**Pseudomonas aeruginosa rsfS (Ribosomal silencing factor RsfS)**

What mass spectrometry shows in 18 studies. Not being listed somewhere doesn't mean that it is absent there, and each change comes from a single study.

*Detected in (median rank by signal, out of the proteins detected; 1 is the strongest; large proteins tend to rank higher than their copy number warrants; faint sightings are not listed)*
• cultured cells	#660 of 2800 (14 studies, middle half 590 to 1200)
• cultured cells (Pseudomonas aeruginosa with Pseudomonas phage phiKZ)	#1200 of 3000 (2 studies, 700 to 1700)
• intracellular in epithelial cells (Pseudomonas aeruginosa with Homo sapiens)	#1900 of 4200 (1 study)
• cultured cells (Pseudomonas aeruginosa with Pseudomonas phage WCHPA-P1)	#2100 of 3400 (1 study)

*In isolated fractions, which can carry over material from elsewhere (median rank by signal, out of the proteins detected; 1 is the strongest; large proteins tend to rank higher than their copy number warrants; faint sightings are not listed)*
• cultured cells, soluble fraction	#230 of 2200 (1 study)
• cultured cells, extracellular vesicles	#240 of 1800 (1 study)

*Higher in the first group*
• nutrient-replete growth vs 48 h nitrogen starvation, in Pseudomonas aeruginosa UCBPP-PA14 cells in MOPS minimal medium: 2.6× (n=4)